RLP23 Receptor like protein 23 in Arabidopsis thaliana

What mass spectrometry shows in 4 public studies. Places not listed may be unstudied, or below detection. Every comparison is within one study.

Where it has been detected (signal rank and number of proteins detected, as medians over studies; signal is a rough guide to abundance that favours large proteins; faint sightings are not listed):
• whole plant; no. 3100 of 10000 (1 study)

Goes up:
• ciaf1-1 mutant vs wild type Col-0, in leaves of mature rosette of Arabidopsis thaliana: 1.9× (n=2)
• pNHP1 line vs wild type, in leaves of 28-day-old Arabidopsis thaliana plants: 8.4× (n=3)
• pNHP2 line vs wild type, in leaves of 28-day-old Arabidopsis thaliana plants: 9.2× (n=3)
• snap33-1 mutant vs wild type, in 12-day-old Arabidopsis thaliana seedlings: 4.8× (n=3)